Caenorhabditis elegans cysl-2 (Bifunctional L-3-cyanoalanine synthase/cysteine synthase) [O45679]

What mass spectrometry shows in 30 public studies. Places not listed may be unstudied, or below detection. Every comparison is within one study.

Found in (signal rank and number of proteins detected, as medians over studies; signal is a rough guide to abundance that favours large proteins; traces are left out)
young adult  rank 390 of 5200 (2 studies, 340 to 440)
larva  rank 340 of 3300 (1 study)
whole body (Caenorhabditis elegans with Salmonella enterica)  rank 110 of 320 (1 study)
whole worm  rank 260 of 1400 (1 study)
L4 larva  rank 470 of 3800 (2 studies, 220 to 710)
whole animal  rank 580 of 4700 (4 studies, 220 to 840)
dauer larva  rank 490 of 3100 (1 study)
whole body  rank 650 of 4700 (9 studies, middle half 380 to 790)
embryo  rank 490 of 1900 (1 study)
whole organism  rank 950 of 4100 (6 studies, 310 to 1200)
gonad  rank 880 of 2500 (1 study)
gravid adult  rank 1100 of 3400 (1 study)
adult worm  rank 990 of 2100 (1 study)

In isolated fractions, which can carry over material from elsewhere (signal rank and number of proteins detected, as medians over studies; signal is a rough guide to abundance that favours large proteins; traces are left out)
whole animal, insoluble fraction  rank 450 of 3900 (1 study)
whole-animal lysate, soluble fraction  rank 740 of 4000 (1 study)

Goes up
insoluble fraction of lysate from non-synchronized hsp-17 deletion Caenorhabditis elegans heated at 37 °C; added Sip1 vs no added chaperone: 2.1-fold (n=4)
whole adult C. elegans worms; daf-2(e1370) vs wild type, both at day 15 of adulthood: 2-fold (n=4)
whole adult Caenorhabditis elegans worms fed E. coli HT115; tif-1A RNAi vs control RNAi at adult day 12: 1.6-fold (n=5)
young adult Caenorhabditis elegans worms; vhl-1(ok161) mutant vs wild type: 3.9-fold (n=3)

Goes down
single whole adult Caenorhabditis elegans worms; adult day 10 vs adult day 1: 2.9-fold (n=10)
single whole adult Caenorhabditis elegans worms; adult day 5 vs adult day 1: 1.8-fold (n=11)
single whole adult Caenorhabditis elegans worms; adult day 10 vs adult day 5: 1.7-fold (n=10)
insoluble protein aggregates from Caenorhabditis elegans; day 6 vs day 0, wild type: 1.9-fold (n=3)
whole adult C. elegans worms; day 15 vs day 1 of adulthood, wild type: 1.7-fold (n=4)

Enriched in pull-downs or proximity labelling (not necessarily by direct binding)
immunoprecipitates from wild-type Caenorhabditis elegans at day 5 of adulthood; anti-Lys48-linked polyubiquitin IP vs anti-FLAG control IP: quantified only in K48 polyUb IP (n=3)